## Vitis vinifera Phenylalanine ammonia-lyase (VIT_08s0040g01710)

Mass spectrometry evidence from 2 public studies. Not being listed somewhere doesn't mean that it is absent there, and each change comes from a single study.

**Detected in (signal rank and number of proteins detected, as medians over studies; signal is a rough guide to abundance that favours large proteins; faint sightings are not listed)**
• leaf petiole (Vitis vinifera with Grapevine red blotch virus) | #1100 of 4000 (1 study)
• leaf petiole | #1300 of 3900 (1 study)
• leaf (Vitis vinifera with Grapevine red blotch virus) | #1300 of 3000 (1 study)
• leaf | #1400 of 2900 (1 study)
• young leaf (Vitis vinifera with Grapevine red blotch virus) | #1600 of 2400 (1 study)

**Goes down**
• veraison vs pre-veraison — berry mesocarp of Niagara Rosada grapevine — quantified only in Pre-veraison (n=3)
• post-veraison vs pre-veraison — berry mesocarp of Niagara Rosada grapevine — quantified only in Pre-veraison (n=3)